**Human blood regulatory T cells compared with conventional CD4+ T cells**

Regulatory T cells (CD25high CD127low) and conventional CD4+ T cells (CD25low) were sorted from the peripheral blood of the same healthy adult donors. Both populations were profiled by label-free shotgun proteomics. Regulatory T cells suppress immune responses, while conventional CD4+ T cells include naive and memory helper cells.

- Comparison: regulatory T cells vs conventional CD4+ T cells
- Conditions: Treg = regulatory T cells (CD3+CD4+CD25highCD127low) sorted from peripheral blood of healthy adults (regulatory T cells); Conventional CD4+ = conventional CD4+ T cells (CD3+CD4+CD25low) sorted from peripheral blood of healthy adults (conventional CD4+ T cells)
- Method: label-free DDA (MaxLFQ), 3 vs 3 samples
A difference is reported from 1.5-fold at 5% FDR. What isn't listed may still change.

Of 2813 proteins compared, 101 were higher and 62 lower in “Treg” than in “Conventional CD4+”.

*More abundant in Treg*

| symbol | description | fold change | consistent replicates | q |
| --- | --- | --- | --- | --- |
| LGALS3 | Galectin-3 | 22x | 2/2 | 0.0001 |
| LMNA | Prelamin-A/C | 10x | 3/3 | 0.0004 |
| NIBAN1 | Protein Niban 1 | 8.8x | 3/3 | 0.001 |
| LGALS1 | Galectin-1 | 6.2x | 3/3 | 0.001 |
| TPM2 | Tropomyosin beta chain | 5.8x | 2/2 | 0.001 |
| ANXA2/ANXA2P2 | Annexin A2 | 4.8x | 3/3 | 0.002 |
| CRIP2 | Cysteine-rich protein 2 | 4.7x | 3/3 | 0.0001 |
| S100A10 | Protein S100-A10 | 4.3x | 3/3 | 0.003 |
| RAB11FIP1 | Rab11 family-interacting protein 1 | 4.2x | 3/3 | 0.006 |
| PYHIN1 | Pyrin and HIN domain-containing protein 1 | 3.9x | 3/3 | 0.01 |
| SHMT2 | Serine hydroxymethyltransferase, mitochondrial | 3.7x | 3/3 | 0.0001 |
| PCK2 | Phosphoenolpyruvate carboxykinase [GTP], mitochondrial | 3.5x | 3/3 | 0.007 |
| FTL | Ferritin light chain | 3.5x | 3/3 | 0.0003 |
| GBP5 | Guanylate-binding protein 5 | 3.3x | 3/3 | 0.002 |
| S100A4 | Protein S100-A4 | 3.2x | 3/3 | 0.02 |
| TYMP | Thymidine phosphorylase | 3.1x | 3/3 | 0.003 |
| ANXA4 | Annexin A4 | 3x | 3/3 | 0.02 |
| BSG | Basigin | 2.9x | 3/3 | 0.01 |
| MCM7 | DNA replication licensing factor MCM7 | 2.9x | 3/3 | 0.002 |
| MCM4 | DNA replication licensing factor MCM4 | 2.8x | 2/2 | 0.007 |
| ISG20 | Interferon-stimulated gene 20 kDa protein | 2.8x | 3/3 | 0.0004 |
| CRIP1 | Cysteine-rich protein 1 | 2.5x | 3/3 | 0.0003 |
| AHNAK | Neuroblast differentiation-associated protein AHNAK | 2.4x | 3/3 | 0.01 |
| ALOX5AP | Arachidonate 5-lipoxygenase-activating protein | 2.4x | 3/3 | 0.001 |
| MCM6 | DNA replication licensing factor MCM6 | 2.4x | 3/3 | 0.01 |
| SELPLG | P-selectin glycoprotein ligand 1 | 2.3x | 2/2 | 0.01 |
| ACTN4 | Alpha-actinin-4 | 2.3x | 3/3 | 0.002 |
| YWHAH | 14-3-3 protein eta | 2.3x | 3/3 | 0.001 |
| STMN1 | Stathmin | 2.3x | 3/3 | 0.0004 |
| DPYSL2 | Dihydropyrimidinase-related protein 2 | 2.3x | 3/3 | 0.001 |
| TXN | Thioredoxin | 2.2x | 3/3 | 0.0009 |
| NR2C2 | Nuclear receptor subfamily 2 group C member 2 | 2.2x | 2/2 | 0.04 |
| ANXA5 | Annexin A5 | 2.2x | 3/3 | 0.002 |
| CD59 | CD59 glycoprotein | 2.1x | 3/3 | 0.01 |
| GALM | Galactose mutarotase | 2.1x | 3/3 | 0.005 |
| NRM | Nurim | 2.1x | 3/3 | 0.006 |
| IGHG1/IGHG3 | Immunoglobulin heavy constant gamma 1 | 2.1x | 3/3 | 0.01 |
| ITGB1 | Integrin beta-1 | 2x | 3/3 | 0.004 |
| ALB | Albumin | 2x | 3/3 | 0.001 |
| MYO1G | Unconventional myosin-Ig | 2x | 3/3 | 0.002 |
| REEP5 | Receptor expression-enhancing protein 5 | 2x | 3/3 | 0.05 |
| H1-1 | Histone H1.1 | 2x | 3/3 | 0.01 |
| ACOT9 | Acyl-coenzyme A thioesterase 9, mitochondrial | 2x | 3/3 | 0.005 |
| FABP5 | Fatty acid-binding protein 5 | 2x | 3/3 | 0.002 |
| HNRNPLL | Heterogeneous nuclear ribonucleoprotein L-like | 1.9x | 3/3 | 0.02 |
| MCM2 | DNA replication licensing factor MCM2 | 1.9x | 3/3 | 0.04 |
| B2M | Beta-2-microglobulin | 1.9x | 3/3 | 0.004 |
| IGLC3/IGLC2/IGLC1/… | Immunoglobulin lambda constant 3 | 1.9x | 3/3 | 0.02 |
| CPOX | Oxygen-dependent coproporphyrinogen-III oxidase, mitochondrial | 1.9x | 3/3 | 0.01 |
| MCM3 | DNA replication licensing factor MCM3 | 1.8x | 3/3 | 0.006 |
| NDRG1 | Protein NDRG1 | 1.8x | 3/3 | 0.005 |
| DDB2 | DNA damage-binding protein 2 | 1.8x | 3/3 | 0.007 |
| TXNDC5 | Thioredoxin domain-containing protein 5 | 1.8x | 3/3 | 0.006 |
| ATP2B4 | Plasma membrane calcium-transporting ATPase 4 | 1.8x | 3/3 | 0.05 |
| TPM4 | Tropomyosin alpha-4 chain | 1.8x | 3/3 | 0.004 |
| SLC25A24 | Mitochondrial adenyl nucleotide antiporter SLC25A24 | 1.8x | 3/3 | 0.01 |
| NUDT2 | Bis(5'-nucleosyl)-tetraphosphatase [asymmetrical] | 1.8x | 3/3 | 0.03 |
| TOM1 | Target of Myb1 membrane trafficking protein | 1.7x | 3/3 | 0.01 |
| CISD2 | CDGSH iron-sulfur domain-containing protein 2 | 1.7x | 3/3 | 0.01 |
| DOK2 | Docking protein 2 | 1.7x | 3/3 | 0.002 |
| COX7C | Cytochrome c oxidase subunit 7C, mitochondrial | 1.7x | 3/3 | 0.02 |
| ERO1A | ERO1-like protein alpha | 1.7x | 3/3 | 0.003 |
| RFTN1 | Raftlin | 1.7x | 3/3 | 0.005 |
| H1-5 | Histone H1.5 | 1.7x | 3/3 | 0.004 |
| SDF2L1 | Stromal cell-derived factor 2-like protein 1 | 1.7x | 3/3 | 0.04 |
| PDIA6 | Protein disulfide-isomerase A6 | 1.7x | 3/3 | 0.02 |
| MCM5 | DNA replication licensing factor MCM5 | 1.7x | 3/3 | 0.02 |
| LYPLA1 | Acyl-protein thioesterase 1 | 1.7x | 3/3 | 0.01 |
| DNAJB11 | DnaJ homolog subfamily B member 11 | 1.7x | 3/3 | 0.01 |
| IQGAP2 | Ras GTPase-activating-like protein IQGAP2 | 1.7x | 3/3 | 0.005 |
| JPT1 | Jupiter microtubule associated homolog 1 | 1.7x | 3/3 | 0.01 |
| HAT1 | Histone acetyltransferase type B catalytic subunit | 1.7x | 3/3 | 0.01 |
| EZR | Ezrin | 1.7x | 3/3 | 0.005 |
| CRYBG1 | Beta/gamma crystallin domain-containing protein 1 | 1.7x | 3/3 | 0.03 |
| MAP4 | Microtubule-associated protein 4 | 1.7x | 3/3 | 0.01 |
| CTSZ | Cathepsin Z | 1.6x | 3/3 | 0.02 |
| PGM2L1 | Glucose 1,6-bisphosphate synthase | 1.6x | 3/3 | 0.01 |
| CLIC1 | Chloride intracellular channel protein 1 | 1.6x | 3/3 | 0.03 |
| GPA33 | Cell surface A33 antigen | 1.6x | 3/3 | 0.01 |
| PFKP | ATP-dependent 6-phosphofructokinase, platelet type | 1.6x | 3/3 | 0.01 |
| GBP2 | Guanylate-binding protein 2 | 1.6x | 3/3 | 0.003 |
| HSPA1B/HSPA1A | Heat shock 70 kDa protein 1B | 1.6x | 3/3 | 0.002 |
| ATP1A1 | Sodium/potassium-transporting ATPase subunit alpha-1 | 1.6x | 3/3 | 0.005 |
| PTGES3 | Prostaglandin E synthase 3 | 1.6x | 3/3 | 0.01 |
| MTHFD1 | C-1-tetrahydrofolate synthase, cytoplasmic | 1.6x | 3/3 | 0.004 |
| CARHSP1 | Calcium-regulated heat-stable protein 1 | 1.6x | 3/3 | 0.03 |
| PCNA | Proliferating cell nuclear antigen | 1.6x | 3/3 | 0.006 |
| LRRC59 | Leucine-rich repeat-containing protein 59 | 1.6x | 3/3 | 0.03 |
| FLNA | Filamin-A | 1.6x | 3/3 | 0.04 |
| LEMD2 | LEM domain-containing protein 2 | 1.6x | 3/3 | 0.02 |
| ATP2A2 | Sarcoplasmic/endoplasmic reticulum calcium ATPase 2 | 1.6x | 3/3 | 0.03 |
| SYNE2 | Nesprin-2 | 1.6x | 3/3 | 0.02 |
| MYL1/MYL3 | Myosin light chain 1/3, skeletal muscle isoform | 1.5x | 3/3 | 0.02 |
| FAM50A/FAM50B | Protein FAM50A | 1.5x | 3/3 | 0.05 |
| ACYP1 | Acylphosphatase-1 | 1.5x | 3/3 | 0.04 |
| PPIB | Peptidyl-prolyl cis-trans isomerase B | 1.5x | 3/3 | 0.008 |
| OPTN | Optineurin | 1.5x | 3/3 | 0.01 |
| HPRT1 | Hypoxanthine-guanine phosphoribosyltransferase | 1.5x | 3/3 | 0.02 |
| FEN1 | Flap endonuclease 1 | 1.5x | 3/3 | 0.02 |
| S100A11 | Protein S100-A11 | 1.5x | 3/3 | 0.02 |
| TUBA1A/TUBA3E | Tubulin alpha-1A chain | 1.5x | 3/3 | 0.01 |

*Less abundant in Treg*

| gene name | protein | fold change | consistent replicates | q |
| --- | --- | --- | --- | --- |
| IFITM1/IFITM2/IFITM3 | Interferon-induced transmembrane protein 1 | 12x | 2/2 | 0.0002 |
| EPHX2 | Bifunctional epoxide hydrolase 2 | 5.3x | 3/3 | 0.004 |
| THEMIS | Protein THEMIS | 5.2x | 3/3 | 0.0002 |
| H1-0 | Histone H1.0 | 4.4x | 3/3 | 0.0006 |
| FBP1 | Fructose-1,6-bisphosphatase 1 | 2.6x | 3/3 | 0.002 |
| ACTN1 | Alpha-actinin-1 | 2.6x | 3/3 | 0.0004 |
| TCF7 | Transcription factor 7 | 2.3x | 2/2 | 0.02 |
| ANXA1 | Annexin A1 | 2.3x | 3/3 | 0.0002 |
| TRAT1 | T-cell receptor-associated transmembrane adapter 1 | 2.3x | 3/3 | 0.007 |
| HIP1R | Huntingtin-interacting protein 1-related protein | 2.3x | 2/2 | 0.02 |
| AMPD3 | AMP deaminase 3 | 2.3x | 3/3 | 0.002 |
| DENND2D | DENN domain-containing protein 2D | 2.2x | 3/3 | 0.003 |
| EXOSC8 | Exosome complex component RRP43 | 2.2x | 2/2 | 0.01 |
| PRKCA | Protein kinase C alpha type | 2.1x | 3/3 | 0.002 |
| IFI35 | Interferon-induced 35 kDa protein | 2.1x | 3/3 | 0.007 |
| NDUFA5 | NADH dehydrogenase [ubiquinone] 1 alpha subcomplex subunit 5 | 2.1x | 3/3 | 0.002 |
| NOSIP | Nitric oxide synthase-interacting protein | 2.1x | 3/3 | 0.002 |
| ATM | Serine-protein kinase ATM | 2.1x | 3/3 | 0.001 |
| SULT1B1 | Sulfotransferase 1B1 | 2.1x | 3/3 | 0.04 |
| GIMAP7 | GTPase IMAP family member 7 | 2.1x | 3/3 | 0.007 |
| DOCK9 | Dedicator of cytokinesis protein 9 | 2x | 2/2 | 0.05 |
| GIMAP8 | GTPase IMAP family member 8 | 2x | 3/3 | 0.002 |
| PARP10 | Protein mono-ADP-ribosyltransferase PARP10 | 2x | 3/3 | 0.03 |
| H1-3 | Histone H1.3 | 2x | 3/3 | 0.002 |
| GPSM3 | G-protein-signaling modulator 3 | 1.9x | 3/3 | 0.01 |
| PNP | Purine nucleoside phosphorylase | 1.9x | 3/3 | 0.001 |
| GIMAP5 | GTPase IMAP family member 5 | 1.9x | 3/3 | 0.009 |
| DDX60 | Probable ATP-dependent RNA helicase DDX60 | 1.9x | 3/3 | 0.01 |
| APPL1 | DCC-interacting protein 13-alpha | 1.9x | 3/3 | 0.02 |
| ARRB1 | Beta-arrestin-1 | 1.9x | 3/3 | 0.007 |
| ABLIM1 | Actin-binding LIM protein 1 | 1.8x | 3/3 | 0.006 |
| GSTM3 | Glutathione S-transferase Mu 3 | 1.8x | 3/3 | 0.01 |
| ADA | Adenosine deaminase | 1.8x | 3/3 | 0.007 |
| RGS10 | Regulator of G-protein signaling 10 | 1.8x | 3/3 | 0.01 |
| FLOT1 | Flotillin-1 | 1.8x | 3/3 | 0.004 |
| DGUOK | Deoxyguanosine kinase, mitochondrial | 1.8x | 3/3 | 0.01 |
| SPTBN1 | Spectrin beta chain, non-erythrocytic 1 | 1.7x | 3/3 | 0.002 |
| ISOC2 | Isochorismatase domain-containing protein 2 | 1.7x | 2/2 | 0.03 |
| SDR39U1 | Epimerase family protein SDR39U1 | 1.7x | 3/3 | 0.02 |
| CD6 | T-cell differentiation antigen CD6 | 1.7x | 3/3 | 0.02 |
| HDDC3 | Guanosine-3',5'-bis(diphosphate) 3'-pyrophosphohydrolase MESH1 | 1.7x | 3/3 | 0.008 |
| SPTAN1 | Spectrin alpha chain, non-erythrocytic 1 | 1.7x | 3/3 | 0.002 |
| CD7 | T-cell antigen CD7 | 1.7x | 3/3 | 0.03 |
| SKIC3 | Superkiller complex protein 3 | 1.6x | 3/3 | 0.02 |
| RPIA | Ribose-5-phosphate isomerase | 1.6x | 3/3 | 0.02 |
| CHD3 | Chromodomain-helicase-DNA-binding protein 3 | 1.6x | 3/3 | 0.03 |
| ACO1 | Cytoplasmic aconitate hydratase | 1.6x | 3/3 | 0.02 |
| GNPDA1 | Glucosamine-6-phosphate deaminase 1 | 1.6x | 3/3 | 0.01 |
| RNASET2 | Ribonuclease T2 | 1.6x | 3/3 | 0.03 |
| FKBP5 | Peptidyl-prolyl cis-trans isomerase FKBP5 | 1.6x | 3/3 | 0.01 |
| RASSF2 | Ras association domain-containing protein 2 | 1.6x | 3/3 | 0.03 |
| GIMAP4 | GTPase IMAP family member 4 | 1.6x | 3/3 | 0.005 |
| SERPINB6 | Serpin B6 | 1.5x | 3/3 | 0.01 |
| NEK9 | Serine/threonine-protein kinase Nek9 | 1.5x | 3/3 | 0.02 |
| BLMH | Bleomycin hydrolase | 1.5x | 3/3 | 0.02 |
| GSTM2 | Glutathione S-transferase Mu 2 | 1.5x | 3/3 | 0.03 |
| APEX1 | DNA repair nuclease/redox regulator APEX1 | 1.5x | 3/3 | 0.006 |
| H2AZ2/H2AZ1 | Histone H2A.V | 1.5x | 3/3 | 0.02 |
| VAV1 | Proto-oncogene vav | 1.5x | 3/3 | 0.02 |
| PRMT5 | Protein arginine N-methyltransferase 5 | 1.5x | 3/3 | 0.04 |
| NFKB2 | Nuclear factor NF-kappa-B p100 subunit | 1.5x | 3/3 | 0.03 |
| CRLF3 | Cytokine receptor-like factor 3 | 1.5x | 3/3 | 0.02 |

Higher in regulatory T cells are galectin-3 and galectin-1, lamin A/C, annexin A2 with its partner S100-A10, and S100-A4, along with the replication licensing proteins MCM4, MCM6 and MCM7. TCF7, THEMIS, several GIMAP GTPases and interferon-induced transmembrane proteins are lower. Circulating regulatory T cells are mostly memory-phenotype while conventional CD4+ cells contain many naive cells, so part of this contrast reflects memory versus naive differentiation rather than regulatory function alone.